## H2-K1 (H-2 class I histocompatibility antigen, K-B alpha chain) in Mus musculus [P01901] (entries 1 to 194 of 388)

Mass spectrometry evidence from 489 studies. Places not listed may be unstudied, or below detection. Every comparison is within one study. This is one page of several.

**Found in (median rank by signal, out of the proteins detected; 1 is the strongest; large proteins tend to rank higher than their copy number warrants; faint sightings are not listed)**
spinal cord macrophages: #110 of 8400 (1 study)
activated CD4+ T cells: #160 of 4600 (2 studies, 75 to 240)
activated splenocytes: #180 of 5000 (1 study)
kidney glomerulus: #240 of 8800 (1 study)
activated B cells: #240 of 7800 (2 studies, 210 to 270)
cytotoxic T cells: #240 of 6600 (5 studies, 230 to 390)
cortical thymic epithelial cells: #170 of 2900 (1 study)
intestinal crypts: #210 of 3800 (2 studies, 80 to 340)
hepatocytes: #310 of 6600 (3 studies, 220 to 1000)
CD8+ T cells: #320 of 6500 (15 studies, middle half 250 to 430)
liver sinusoidal endothelial cells: #330 of 6500 (1 study)
liver-recruited macrophages: #290 of 4600 (1 study)
naive CD4+ T cells: #260 of 3500 (4 studies, 83 to 1000)
splenic CD4+ T cells: #190 of 1700 (1 study)
hematopoietic progenitor cells: #380 of 6600 (1 study)
liver endothelial cells: #310 of 4100 (1 study)
natural killer cells: #330 of 4600 (2 studies, 190 to 460)
intestinal epithelial cells: #430 of 7300 (1 study)
Th2 cells: #460 of 7200 (2 studies, 420 to 490)
blood myeloid cells: #420 of 6000 (1 study)
adipose tissue: #440 of 6500 (1 study)
induced regulatory T cells: #340 of 3800 (1 study)
CD4+ T cells: #450 of 6600 (8 studies, middle half 300 to 690)
J774A.1 cells: #430 of 5900 (1 study)
spleen: #430 of 6100 (13 studies, middle half 340 to 690)
naive CD8+ T cells: #390 of 4700 (2 studies, 310 to 470)
spleen B cells: #460 of 5900 (2 studies, 430 to 480)
T-cell blasts: #390 of 4100 (1 study)
gonadal white adipocytes: #540 of 7600 (1 study)
preMegE bone marrow progenitors: #410 of 4200 (1 study)
γδT17 cells: #510 of 6100 (1 study)
GT1-7 cells: #400 of 3700 (1 study)
subcutaneous adipose tissue: #520 of 6200 (2 studies, 320 to 730)
subcutaneous white adipose tissue: #520 of 6100 (3 studies, 250 to 720)
primary hepatocytes: #500 of 4900 (2 studies, 410 to 590)
visceral adipose tissue: #580 of 6300 (2 studies, 410 to 740)
marginal zone B cells: #510 of 4900 (1 study)
splenic marginal zone B cells: #520 of 4900 (1 study)
peritoneal macrophages: #640 of 6800 (1 study)
MutuDC cells: #630 of 6400 (1 study)
bone marrow inflammatory monocytes: #640 of 6700 (1 study)
cecal submucosal edema: #360 of 2100 (1 study)
mast cells: #650 of 6600 (1 study)
bone marrow monocytes: #530 of 4100 (1 study)
jejunum: #570 of 4500 (4 studies, 250 to 2300)
blood plasma: #240 of 830 (7 studies, 170 to 430)
bone marrow-derived dendritic cells (Mus musculus with Murine coronavirus): #430 of 2600 (1 study)
splenic red pulp macrophages: #690 of 6400 (1 study)
spleen T cells: #500 of 3300 (1 study)
pulmonary artery smooth muscle cells: #420 of 2200 (1 study)
bone marrow-derived dendritic cells: #480 of 2900 (2 studies, 390 to 580)
colon (Mus musculus with Citrobacter rodentium): #630 of 4700 (1 study)
colon: #630 of 4800 (7 studies, 230 to 970)
ascites: #350 of 1500 (2 studies, 310 to 400)
bone marrow pro/pre-B cells: #600 of 4200 (1 study)
hematopoietic stem cells: #370 of 1500 (3 studies, 180 to 1900)
AML cells: #710 of 5600 (1 study)
glomerular endothelial cells: #600 of 4000 (1 study)
cultured microglia: #820 of 7000 (1 study)
intestinal villus: #310 of 1000 (1 study)
MIN6 cells: #900 of 8300 (1 study)
intestine: #880 of 7800 (2 studies, 490 to 1300)
gonadal adipose tissue: #800 of 6400 (1 study)
RAW264.7 cells: #720 of 4900 (5 studies, 400 to 1500)
immortalized bone marrow-derived macrophages: #650 of 3900 (4 studies, 480 to 2000)
LSK hematopoietic stem and progenitor cells: #420 of 1500 (1 study)
mini-oocytes: #850 of 6000 (1 study)
preCFU-E bone marrow progenitors: #750 of 4400 (1 study)
pericytes: #800 of 5000 (1 study)
T cells: #800 of 5100 (4 studies, 260 to 2200)
thymus: #1000 of 7800 (3 studies, 270 to 1200)
cerebral microvessels: #560 of 2300 (1 study)
small intestine: #920 of 6000 (2 studies)
lung: #880 of 5400 (20 studies, middle half 430 to 1300)
colonic mucus: #470 of 1500 (1 study)
B cells: #960 of 6000 (3 studies, 320 to 1600)
peritoneal exudate cells: #850 of 4700 (1 study)
Hoxb8 progenitor cells: #870 of 4800 (1 study)
peritoneal mast cells: #870 of 4700 (1 study)
Hoxb8-FL cells: #650 of 2600 (1 study)
bone marrow-derived macrophages: #760 of 3600 (11 studies, middle half 370 to 1400)
podocytes: #950 of 5500 (2 studies, 670 to 1200)
ileum: #820 of 3800 (2 studies, 700 to 930)
small intestine epithelium: #870 of 4200 (2 studies, 350 to 1400)
gastric epithelial cells: #930 of 4400 (1 study)
liver: #980 of 4800 (84 studies, middle half 770 to 1300)
RAW264.7 cells (Mus musculus with Streptococcus suis): #770 of 2800 (1 study)
bone marrow: #970 of 4400 (4 studies, 440 to 1200)
epididymal white adipose tissue: #1100 of 4800 (5 studies, 480 to 1700)
preosteoclasts: #1100 of 5600 (1 study)
glomeruli: #1500 of 9700 (1 study)
pancreatic islets: #1300 of 5900 (5 studies, 430 to 2500)
intestinal crypt (Paneth cell-enriched): #520 of 1000 (1 study)
cecum: #1100 of 4200 (1 study)
macrophages: #1200 of 5500 (2 studies, 410 to 2100)
osteoclasts: #990 of 3400 (1 study)
bone marrow stromal cells: #490 of 800 (1 study)
mammary xenograft tumor (Homo sapiens with Mus musculus): #1600 of 8100 (1 study)
thoracic aorta: #1600 of 7900 (1 study)
lung tumor: #1300 of 5000 (2 studies, 1200 to 1300)
tendon: #1000 of 3000 (2 studies, 300 to 1700)
sperm: #1200 of 4200 (3 studies, 900 to 3200)
BV-2 cells: #1400 of 6000 (5 studies, 750 to 3000)
intestinal organoids: #1300 of 4600 (3 studies, 1100 to 4000)
colon epithelial cells: #1500 of 5800 (4 studies, 760 to 3300)
bronchoalveolar lavage fluid: #860 of 1900 (2 studies, 440 to 1300)
lung fibroblasts: #1700 of 7100 (1 study)
pancreatic ductal adenocarcinoma xenograft (Homo sapiens with Mus musculus): #1100 of 2800 (1 study)
hepatocellular carcinoma tumor: #700 of 1100 (1 study)
mesangial cells: #1300 of 3500 (1 study)
blood basophils: #1300 of 3700 (1 study)
proximal colon: #1700 of 5900 (1 study)
reprogrammed hepatocytes: #1300 of 3800 (1 study)
brown adipose tissue: #1500 of 4700 (8 studies, middle half 1200 to 1700)
diaphragm: #1700 of 6100 (1 study)
glomerulus: #1700 of 6100 (3 studies, 1500 to 2600)
Neuro-2a cells: #1300 of 3500 (3 studies, 650 to 1600)
large intestine: #1900 of 7300 (1 study)
immortalized macrophages: #1300 of 3400 (2 studies, 610 to 2000)
colon epithelium (Mus musculus with Citrobacter rodentium): #1800 of 6300 (1 study)
brain endothelial cells: #1500 of 4300 (5 studies, 560 to 2100)
spermatocytes: #1900 of 7000 (1 study)
Paneth cells: #1600 of 4600 (1 study)
distal colon: #1800 of 6000 (1 study)
muscle: #1400 of 3500 (1 study)
forearm bone: #1900 of 6400 (1 study)
granulosa cells: #1400 of 3200 (1 study)
C2C12 myotubes: #1800 of 5400 (2 studies, 500 to 3100)
bone marrow-derived macrophages (Mus musculus with Mycobacterium avium): #1100 of 2100 (1 study)
kidney: #1800 of 5600 (10 studies, middle half 1600 to 2600)
lung adenocarcinoma cells: #1800 of 5500 (1 study)
Paneth cells (Mus musculus with Salmonella enterica): #1700 of 4600 (1 study)
microglia: #1900 of 6000 (7 studies, 640 to 3200)
pelvis: #2000 of 6100 (1 study)
sublingual gland: #1600 of 3900 (1 study)
skin: #1300 of 2700 (3 studies, 1000 to 4600)
femur: #2100 of 6200 (1 study)
lineage-negative bone marrow cells: #1600 of 4000 (1 study)
pancreas: #2400 of 7400 (2 studies, 1500 to 3200)
lung neutrophils: #1700 of 4000 (2 studies, 1300 to 2200)
cardiomyocytes: #2100 of 5800 (2 studies, 1000 to 3200)
IMG microglial cells: #2500 of 7700 (2 studies, 2400 to 2600)
heart left ventricle: #2000 of 5000 (3 studies, 1200 to 2800)
3T3-L1 adipocytes: #1500 of 3000 (1 study)
LM3 cells: #2100 of 5800 (1 study)
calvaria: #1900 of 4600 (1 study)
kidney (Mus musculus with Mouse kidney parvovirus): #1300 of 2100 (1 study)
aorta: #1900 of 4400 (3 studies, 1100 to 3000)
prostate: #1600 of 3100 (2 studies, 1200 to 2000)
renal proximal tubule cells: #1300 of 2000 (1 study)
mIMCD-3 cells: #2100 of 5100 (2 studies)
stomach: #2700 of 7700 (3 studies, 1600 to 4900)
fetal liver HSPCs: #1900 of 3800 (1 study)
Th17 cells: #2100 of 4600 (2 studies, 1700 to 2500)
lymph node T cells: #2600 of 7000 (1 study)
right atrium: #2400 of 5500 (2 studies, 2100 to 2600)
superior mesenteric artery: #1600 of 2400 (1 study)
submandibular gland: #2000 of 3900 (1 study)
skin fibroblasts: #2400 of 5400 (1 study)
right ventricle: #2300 of 4900 (3 studies, 1800 to 2800)
astrocytes: #2700 of 6800 (2 studies, 1500 to 4000)
heart: #2300 of 4700 (16 studies, middle half 2000 to 2800)
left ventricle: #2300 of 4900 (4 studies, 1700 to 3600)
spermatogonia: #2300 of 4600 (1 study)
pancreatic cancer organoids: #2500 of 5100 (1 study)
sciatic nerve: #2900 of 7000 (3 studies, 2600 to 3500)
fibroblasts: #2800 of 6400 (2 studies, 1700 to 3800)
skeletal muscle: #2600 of 5600 (4 studies, 1900 to 4500)
left atrium: #2500 of 5300 (2 studies)
saliva: #1800 of 2700 (1 study)
bone marrow neutrophils: #2200 of 4000 (3 studies, 1700 to 2300)
dorsal root ganglion: #3300 of 7900 (3 studies, 2500 to 3300)
alveolar type 2 cells: #2300 of 3700 (1 study)
primary myoblasts: #2400 of 4100 (1 study)
cortical GFP-negative cells: #2600 of 4700 (1 study)
Hoxb8-derived neutrophils: #2400 of 3900 (1 study)
testis: #3400 of 7200 (5 studies, 3200 to 3500)
kidney medullary cells: #2600 of 4200 (1 study)
embryonic fibroblasts: #3300 of 6800 (9 studies, middle half 1600 to 4100)
blood progenitor cells: #3700 of 8300 (1 study)
soleus muscle: #2900 of 5000 (3 studies, 2500 to 3400)
CLU177 cells: #2600 of 4100 (1 study)
cortical cultures: #2700 of 4200 (1 study)
ovary: #3400 of 6900 (2 studies, 3200 to 3700)
retina: #3500 of 7300 (1 study)
NIH-3T3 cells: #3300 of 6200 (2 studies, 3200 to 3400)
brain: #4100 of 9400 (3 studies, 2400 to 5800)
forebrain: #3700 of 7600 (1 study)
cortex: #3600 of 6700 (1 study)
ML-1 cells: #3700 of 7000 (1 study)
gastrocnemius muscle: #3000 of 4700 (2 studies, 2700 to 3400)
round spermatids: #3800 of 7000 (1 study)
kidney tubules: #4000 of 6600 (1 study)
prefrontal cortex: #4000 of 6200 (1 study)